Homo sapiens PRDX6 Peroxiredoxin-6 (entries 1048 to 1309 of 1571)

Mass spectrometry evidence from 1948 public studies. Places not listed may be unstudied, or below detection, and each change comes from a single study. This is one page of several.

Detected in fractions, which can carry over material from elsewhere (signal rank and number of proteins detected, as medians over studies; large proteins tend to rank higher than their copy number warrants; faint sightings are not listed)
- iPSC-derived astrocytes, extracellular vesicles (Homo sapiens with JC polyomavirus) [#190 of 3600 (1 study)]
- platelets, extracellular vesicles [#74 of 570 (2 studies, 71 to 78)]
- HEK293 cells, culture medium [#140 of 1900 (2 studies, 80 to 190)]
- LAPC-4 cells, extracellular vesicles [#240 of 5600 (1 study)]
- breast adipose tissue, extracellular vesicles [#150 of 2300 (1 study)]
- liver, RIPA-insoluble fraction [#120 of 1600 (1 study)]
- skin, cellular extract [#120 of 1500 (1 study)]
- kidney organoids, extracellular matrix [#190 of 3500 (1 study)]
- virions (Human betaherpesvirus 5 with Homo sapiens) [#150 of 2300 (2 studies, 85 to 220)]
- iPSC-derived cardiac fibroblast matrix, decellularized extracellular matrix [#240 of 5700 (1 study)]
- salivary pellicle, 3-min pellicle [#70 of 470 (1 study)]
- T128 cells, cell surface [#170 of 2800 (1 study)]
- platelets, secretome [#140 of 1900 (1 study)]
- pancreatic cancer cell lines, cell surface [#200 of 3600 (1 study)]
- frontal cortex, sarkosyl-insoluble fraction [#120 of 1400 (2 studies, 87 to 160)]
- colorectal cancer organoids, culture medium [#200 of 3700 (1 study)]
- umbilical vein endothelial cells, mitochondria (Homo sapiens with Acinetobacter baumannii) [#170 of 2600 (1 study)]
- neuroblastoma tumoroids, culture medium [#120 of 1200 (1 study)]
- K562 cells, NP-40-soluble fraction [#250 of 5400 (1 study)]
- T98G cells, culture medium [#72 of 450 (1 study)]
- MDA-MB-231 cells, culture medium [#160 of 2300 (4 studies, 50 to 400)]
- amniotic fluid, extracellular vesicles [#200 of 3400 (3 studies, 170 to 270)]
- PC-3 cells, extracellular vesicles [#110 of 1000 (3 studies, 41 to 150)]
- bronchoalveolar lavage fluid, depleted of abundant proteins [#140 of 1700 (1 study)]
- HepaRG cells, culture medium [#55 of 260 (1 study)]
- amniotic mesenchymal stem cells, culture medium [#110 of 970 (1 study)]
- hippocampus, RIPA buffer extract [#220 of 4200 (1 study)]
- cardiac progenitor cells, extracellular vesicles [#110 of 1100 (1 study)]
- LN-308 cells, culture medium [#120 of 1100 (1 study)]
- 3D bone model, culture medium [#170 of 2300 (1 study)]
- placental mesenchymal stromal cells, extracellular vesicles [#110 of 880 (1 study)]
- HNSCC cell lines, culture medium [#200 of 3000 (1 study)]
- MDA-MB-231 cells, extracellular vesicles [#160 of 1800 (6 studies, 110 to 480)]
- PANC-1 cells, culture medium [#170 of 2200 (2 studies, 120 to 230)]
- T-47D cells, extracellular vesicles [#97 of 690 (1 study)]
- HCT116 cells, extracellular vesicles [#160 of 1800 (1 study)]
- HUVEC, culture medium [#210 of 3100 (1 study)]
- kidney organoids, cellular fraction [#240 of 4100 (1 study)]
- HEK293T cells, FUS droplets [#190 of 2400 (1 study)]
- NGP cells, plasma membrane [#280 of 5500 (1 study)]
- H522 cells, culture medium [#140 of 1300 (1 study)]
- brain, extracellular vesicles [#190 of 2400 (2 studies, 14 to 370)]
- HBEC3-KT cells, culture medium [#83 of 460 (1 study)]
- cerebral cortex, synaptosomes [#110 of 840 (1 study)]
- vascular smooth muscle cells, extracellular vesicles [#240 of 3900 (1 study)]
- salivary pellicle, pellicle [#83 of 450 (1 study)]
- induced pluripotent stem cells, mitochondria-enriched membranes [#230 of 3300 (1 study)]
- HEK293T cells, culture medium [#160 of 1600 (1 study)]
- 16HBE14o- cells, microvesicles [#250 of 3800 (1 study)]
- NBL-S cells, plasma membrane [#290 of 4800 (1 study)]
- THP-1 macrophages, culture medium [#130 of 970 (3 studies, 46 to 180)]
- kidney machine perfusate, depleted of abundant proteins [#100 of 600 (1 study)]
- Brodmann area 39 cortex, sarkosyl-insoluble fraction [#140 of 1200 (1 study)]
- gastric mucus, mucus [#130 of 970 (1 study)]
- MCF10A cells, extracellular vesicles [#140 of 1000 (3 studies, 130 to 250)]
- BLaER1 cells, chromatin [#290 of 4800 (1 study)]
- endometrial stromal cells, culture medium [#100 of 620 (1 study)]
- appendix, lysosome-enriched fraction [#200 of 2100 (1 study)]
- HaCaT cells, culture medium [#140 of 1100 (3 studies, 120 to 320)]
- HT-29 cells, extracellular vesicles [#210 of 2300 (1 study)]
- lung cancer cell lines, culture medium [#280 of 4100 (1 study)]
- HPDE cells, culture medium [#190 of 2000 (1 study)]
- 16HBE14o- cells, microvesicles (Homo sapiens with Mycobacteroides abscessus) [#290 of 4500 (1 study)]
- aorta, whole extract [#150 of 1200 (1 study)]
- dermis, salt-extractable matrix [#110 of 640 (1 study)]
- fetal cortex cerebroids, cellular CHAPS-soluble fraction [#230 of 2700 (1 study)]
- liver, low-speed pellet [#260 of 3600 (1 study)]
- liver, microsomes [#270 of 3800 (1 study)]
- C91/PL cells, virions (Homo sapiens with Human T-lymphotropic virus 1) [#200 of 2100 (1 study)]
- Caco-2 cells, extracellular vesicles [#180 of 1700 (1 study)]
- blood plasma, extracellular vesicles [#160 of 1200 (6 studies, 110 to 410)]
- placenta, culture medium [#87 of 360 (1 study)]
- colorectal cancer cell lines, culture medium [#290 of 4100 (1 study)]
- angular gyrus, Sarkosyl-soluble fraction [#290 of 4000 (1 study)]
- prefrontal cortex, small extracellular vesicles [#97 of 440 (1 study)]
- BxPC-3 cells, culture medium [#240 of 2600 (1 study)]
- 786-O cells, extracellular vesicles [#120 of 690 (1 study)]
- OE21 cells, culture medium [#160 of 1200 (1 study)]
- mesenchymal stem cells, culture medium [#150 of 950 (1 study)]
- fibroblasts, culture medium [#180 of 1300 (1 study)]
- spinal cord, insoluble fraction [#130 of 690 (1 study)]
- leukocyte- and platelet-rich fibrin, culture medium [#150 of 900 (1 study)]
- OMM2.5 cells, extracellular vesicles [#200 of 1600 (1 study)]
- tumoroids, culture medium [#140 of 760 (1 study)]
- IMR-5 cells, plasma membrane [#330 of 4500 (1 study)]
- A431 cells, culture medium [#170 of 1100 (1 study)]
- dental pulp stem cells, culture medium [#240 of 2300 (1 study)]
- KU812 cells, RNA-binding proteome [#190 of 1400 (1 study)]
- HS-5 cells, culture medium [#220 of 1900 (1 study)]
- aorta, heparin cation exchange peak [#220 of 1900 (1 study)]
- MCF7 cells, cytosol [#150 of 810 (1 study)]
- MDA-MB-231 cells, perchloric acid-soluble fraction [#120 of 540 (1 study)]
- HCT116 cells, membranes [#290 of 3100 (2 studies, 170 to 410)]
- MCF-7 cells, extracellular vesicles [#240 of 2100 (3 studies, 25 to 300)]
- pancreatic cancer cell lines, culture medium [#290 of 2900 (2 studies, 260 to 320)]
- MOLM-14 cells, extracellular vesicles [#280 of 2800 (1 study)]
- 16HBE14o- cells, extracellular vesicles [#150 of 830 (1 study)]
- omentum, extracellular matrix [#140 of 730 (1 study)]
- Ewing sarcoma xenograft tumors, plasma membrane (Homo sapiens with Mus musculus) [#230 of 1800 (1 study)]
- trophectoderm stem cells, nanovesicles [#240 of 2100 (1 study)]
- ARPE-19 cells, extracellular vesicles [#220 of 1700 (1 study)]
- H1975 cells, culture medium [#160 of 920 (2 studies, 150 to 180)]
- blood vessel organoids, secretome [#120 of 510 (1 study)]
- H1703 cells, culture medium [#180 of 1100 (1 study)]
- SH-SY5Y cells, plasma membrane [#370 of 4600 (1 study)]
- lung, insoluble fraction [#200 of 1400 (1 study)]
- Jurkat cells, extracellular vesicles [#380 of 4600 (1 study)]
- red blood cells, membranes [#190 of 1100 (1 study)]
- BJAB cells, cell surface [#170 of 940 (1 study)]
- N/TERT keratinocytes, culture medium [#150 of 740 (1 study)]
- H3255 cells, culture medium [#160 of 840 (1 study)]
- MHCCLM3 cells, extracellular vesicles [#220 of 1500 (1 study)]
- substantia nigra pars compacta, neuromelanin granules [#200 of 1200 (1 study)]
- fibroblasts, virions (human cytomegalovirus with Homo sapiens) [#120 of 400 (1 study)]
- cancer-associated fibroblasts, culture medium [#370 of 4100 (1 study)]
- saliva, extracellular vesicles [#180 of 900 (2 studies, 160 to 190)]
- ascites, extracellular vesicles [#240 of 1600 (2 studies, 160 to 310)]
- MRC-5 cells, membranes [#180 of 870 (1 study)]
- HUVEC, extracellular vesicles (Homo sapiens with Zika virus) [#150 of 660 (1 study)]
- glioma cells, extracellular vesicles [#190 of 980 (1 study)]
- glomerulus, cellular fraction [#290 of 2300 (1 study)]
- blood plasma, depleted of abundant proteins [#240 of 1600 (6 studies, 150 to 660)]
- HUVEC, extracellular matrix deposit [#250 of 1700 (1 study)]
- HEK293T cells, microsomes [#490 of 6400 (1 study)]
- cerebral cortex, synaptoneurosomes [#450 of 5400 (1 study)]
- cingulate gyrus, sarkosyl-insoluble fraction [#200 of 1100 (1 study)]
- SUIT-2 cells, culture medium [#270 of 1900 (1 study)]
- bronchial epithelial cells, mucus [#390 of 4000 (1 study)]
- U2OS cells, mitochondria-enriched membranes [#390 of 3900 (1 study)]
- H1650 cells, culture medium [#170 of 730 (1 study)]
- SW1573 cells, culture medium [#200 of 970 (1 study)]
- brain, extracellular matrix [#220 of 1200 (1 study)]
- stomach, ultrafiltrate below 10 kDa [#260 of 1700 (1 study)]
- LN-18 cells, culture medium [#140 of 510 (1 study)]
- KM12L4a cells, culture medium [#330 of 2700 (1 study)]
- urine, extracellular vesicles [#210 of 1100 (11 studies, middle half 150 to 230)]
- HIPEC cells, extracellular vesicles (Homo sapiens with Human betaherpesvirus 5) [#300 of 2300 (1 study)]
- PLB-985 cells, extracellular vesicles [#250 of 1500 (1 study)]
- SK-N-BE(2)-C cells, plasma membrane [#450 of 4900 (1 study)]
- nasal epithelial cells, mucus [#400 of 4000 (1 study)]
- MRC-5 cells, extracellular vesicles [#190 of 860 (2 studies, 130 to 250)]
- N/TERT keratinocytes, cell surface [#350 of 2800 (1 study)]
- PLB-985 cells, extracellular vesicles (Homo sapiens with Aspergillus fumigatus) [#250 of 1500 (1 study)]
- Capan-2 cells, culture medium [#150 of 560 (1 study)]
- KE-37 cells, centrosomes [#360 of 3000 (1 study)]
- apoptotic bodies, extracellular vesicles [#310 of 2200 (1 study)]
- NLF cells, plasma membrane [#440 of 4300 (1 study)]
- HCC4006 cells, culture medium [#190 of 850 (1 study)]
- naive pluripotent stem cells, chromatin [#510 of 5600 (1 study)]
- DOK cells, migrasomes [#320 of 2300 (1 study)]
- brain microvessels, microvessels [#270 of 1600 (1 study)]
- AGS cells, extracellular vesicles [#260 of 1400 (1 study)]
- wound fluid, peptide fraction (<30 kDa filtrate) [#200 of 840 (1 study)]
- neuroblastoma xenograft, plasma membrane [#450 of 4300 (1 study)]
- keratinocytes, integrin adhesion complexes [#260 of 1500 (1 study)]
- PC-3 cells, membranes [#470 of 4600 (1 study)]
- circulating angiogenic cells, culture medium [#230 of 1100 (1 study)]
- HEK293 cells, nucleoplasm [#430 of 3700 (2 studies, 370 to 480)]
- HCC4011 cells, culture medium [#200 of 850 (1 study)]
- substantia nigra, synaptosomes [#230 of 1100 (1 study)]
- A549 cells, late endosomes (Homo sapiens with Influenza A virus) [#600 of 7200 (1 study)]
- aorta, anion exchange late peak [#250 of 1200 (1 study)]
- monocyte-derived macrophages, culture medium [#220 of 930 (1 study)]
- HIPEC cells, extracellular vesicles [#340 of 2200 (1 study)]
- HEK293 cells, extracellular vesicles [#200 of 770 (1 study)]
- K562 cells, SMA-resistant membranes [#200 of 710 (1 study)]
- brain microvascular endothelial cells, extracellular vesicles [#290 of 1500 (3 studies, 110 to 420)]
- H69AR cells, membranes [#210 of 830 (1 study)]
- trophectoderm stem cells, cell surface [#230 of 1000 (1 study)]
- blood serum, depleted of abundant proteins [#240 of 1100 (4 studies, 140 to 310)]
- HCC4018 cells, culture medium [#280 of 1500 (1 study)]
- cerebral organoids, extracellular vesicles [#270 of 1300 (1 study)]
- IMR-90 cells, lysosomes [#270 of 1300 (1 study)]
- keratinocytes, culture medium [#310 of 1600 (1 study)]
- adipose-derived mesenchymal stromal cells, culture medium [#230 of 880 (3 studies, 200 to 240)]
- AsPC-1 cells, culture medium [#280 of 1300 (1 study)]
- aorta, anion exchange early peak [#270 of 1200 (1 study)]
- K562 cells, lysosomal insoluble fraction [#480 of 3600 (1 study)]
- HEK293F cells, nucleus [#580 of 5100 (1 study)]
- virions (Zaire ebolavirus with Homo sapiens) [#470 of 3300 (1 study)]
- HEK293 cells, mitochondria [#470 of 3400 (5 studies, 370 to 720)]
- stem cells from human exfoliated deciduous teeth, culture medium [#370 of 2100 (1 study)]
- A549 cells, early endosomes (Homo sapiens with Influenza A virus) [#700 of 7400 (1 study)]
- ASC52telo cells, extracellular vesicles [#500 of 3700 (1 study)]
- MCF7 cells, nucleus [#260 of 980 (1 study)]
- angular gyrus, sarkosyl-insoluble fraction [#740 of 7500 (1 study)]
- MHCC97L cells, culture medium [#280 of 1100 (1 study)]
- MM.1S cells, cell surface [#470 of 2900 (1 study)]
- COLO 205 cells, extracellular vesicles [#400 of 2100 (1 study)]
- kidney tubulointerstitium, extracellular matrix-enriched fraction [#350 of 1500 (1 study)]
- SK-OV-3 cells, extracellular vesicles [#300 of 1200 (1 study)]
- HEK293T cells, extracellular vesicles [#430 of 2300 (4 studies, 320 to 520)]
- SH-SY5Y cells, extracellular neuromelanin-like granules [#380 of 1900 (1 study)]
- Huh7 cells, culture medium [#340 of 1400 (1 study)]
- HEK293F cells, sucrose cushion pellet [#400 of 2000 (1 study)]
- iPSC-derived cortical neurons, insoluble fraction [#530 of 3200 (1 study)]
- MHCC97L cells, extracellular vesicles [#350 of 1500 (1 study)]
- K562 cells, extracellular vesicles [#390 of 1700 (2 studies, 260 to 520)]
- primary NK cells, extracellular vesicles [#390 of 1700 (1 study)]
- brain, sarkosyl-insoluble fraction [#470 of 2500 (1 study)]
- Huh7 cells, cytoplasm [#720 of 5700 (1 study)]
- SK-N-AS cells, plasma membrane [#630 of 4400 (1 study)]
- RL95-2 cells, extracellular vesicles [#370 of 1400 (1 study)]
- bone marrow mesenchymal stromal cells, culture medium [#430 of 1900 (1 study)]
- RPE1 cells, DNA-protein cross-links [#460 of 2200 (1 study)]
- NCI-H2081 cells, culture medium [#370 of 1400 (1 study)]
- K562 cells, mitochondria insoluble fraction [#520 of 2700 (1 study)]
- LoVo cells, extracellular vesicles [#450 of 2000 (1 study)]
- HEK293T cells, mitochondria [#530 of 2800 (1 study)]
- H1299 cells, nuclear inclusions [#590 of 3300 (1 study)]
- HBEC34-KT cells, culture medium [#740 of 5000 (1 study)]
- HEK293F cells, microsomes [#620 of 3500 (1 study)]
- fetal cortex cerebroids, soluble ECM fraction [#560 of 2800 (1 study)]
- U2OS cells, mitochondrial membranes [#640 of 3600 (1 study)]
- foreskin fibroblasts, nucleus [#720 of 4500 (1 study)]
- U2OS cells, nucleus [#600 of 3100 (1 study)]
- HL-60 cells, SMA-resistant membranes [#400 of 1400 (1 study)]
- AMO-1 cells, cell surface [#580 of 2800 (2 studies, 430 to 730)]
- metastatic melanoma tissue, extracellular vesicles [#860 of 6000 (1 study)]
- kidney tubulointerstitium, cellular fraction [#490 of 2000 (1 study)]
- MDA-MB-231 cells, membranes [#730 of 4300 (1 study)]
- skin, amyloid fibril extract [#480 of 1900 (1 study)]
- U2OS cells, microtubule-enriched residue [#600 of 2800 (1 study)]
- umbilical vein endothelial cells, mitochondria [#610 of 2900 (1 study)]
- Expi293F cells, extracellular vesicles [#610 of 2900 (1 study)]
- HCT116 cells, nucleus [#690 of 3500 (3 studies, 320 to 940)]
- SH-SY5Y cells, mitochondria [#630 of 3000 (1 study)]
- retinal pigment epithelium, mitochondria-enriched fraction [#760 of 4100 (1 study)]
- fetal cortex cerebroids, insoluble extracellular matrix fraction [#600 of 2500 (1 study)]
- SU-DHL-5 cells, chromatin [#700 of 3400 (1 study)]
- Kelly cells, plasma membrane [#710 of 3400 (1 study)]
- PANC-1 cells, extracellular vesicles [#630 of 2500 (1 study)]
- NCI-H358 tumoroids, extracellular matrix extract [#630 of 2500 (1 study)]
- MOLM-13 cells, mitochondria [#580 of 2100 (1 study)]
- MIA PaCa-2 cells, membranes [#610 of 2300 (1 study)]
- BEAS-2B cells, nucleus [#770 of 3600 (1 study)]
- BEL-1 cells, cell surface [#620 of 2300 (1 study)]
- pancreatic cancer cell lines, nucleus [#690 of 2800 (1 study)]
- HEK293T cells, lysosomes [#680 of 2700 (1 study)]
- glioblastoma cells, mitochondria-associated membranes [#1100 of 7500 (1 study)]
- cerebral cortex, microvessels [#1100 of 6100 (1 study)]
- HEK293 cells, exported nanoparticle-condensate complexes [#700 of 2500 (1 study)]
- SH-SY5Y cells, cell surface [#670 of 2300 (1 study)]
- Caco-2 cells, membranes [#760 of 2600 (1 study)]
- IMR-90 cells, insoluble fraction [#1300 of 7300 (1 study)]
- plasma cells, cell surface [#980 of 3500 (1 study)]
- NCCIT cells, membranes [#980 of 3400 (1 study)]
- K562 cells, lysosomes [#1000 of 3700 (1 study)]

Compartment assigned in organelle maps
- cytosol [U2OS cells, NCI-H1975 cells, HFFF2 cells, HEK293 cells, SGBS adipocytes, SGBS preadipocytes, THP-1 cells, iNeurons, HaCaT cells, CFBE41o- cells, A549 cells]
- cytoplasm [MRC-5 cells, fibroblasts, liver, HCT116 cells]

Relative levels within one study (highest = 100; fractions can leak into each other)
- autonomic ganglia cancer cell lines 100, haematopoietic and lymphoid cancer cell lines 88, prostate cancer cell lines 85, kidney cancer cell lines 76, down to upper aerodigestive tract cancer cell lines 33
- HCC1937 cells 100, SK-BR-3 cells 74, HCC1569 cells 62, LCC2 cells 60, down to BT-549 cells 40
- HCC1937 cells 100, SUM185PE cells 56, MDA-MB-468 cells 54, HCC1599 cells 52, down to MDA-MB-453 cells 40
- induced pluripotent stem cells 100, neural progenitor cells 58, cortical neurons 27
- hepatocytes 100, liver sinusoidal endothelial cells 27, hepatic stellate cells 27, Kupffer cells 12
- RKO cells 100, induced pluripotent stem cells 90, HT-29 cells 42
- BEL-1 cells cell surface 100, TOM-1 cells cell surface 75, KOPN-8 cells cell surface 71, RS4;11 cells cell surface 55, down to EBV B lymphoblastoid cells cell surface 25
- dermis 100, subcutis 90, stratum corneum 43, epidermis 19
- HEL92.1.7 cells 100, ME-1 cells 91, Kasumi-1 cells 75, UT-7 cells 74, down to SD-1 cells 27
- SH-4 cells 100, A375 cells 79, SK-MEL-3 cells 59, G-361 cells 51, down to SK-MEL-1 cells 30
- MN-60 cells 100, TMD5 cells 86, COG-LL-402h cells 86, COG-LL-394h cells 83, down to MOLT-16 cells 39
- COR-L24 cells 100, TT cells 77, SU.86.86 cells 46, KYSE-270 cells 38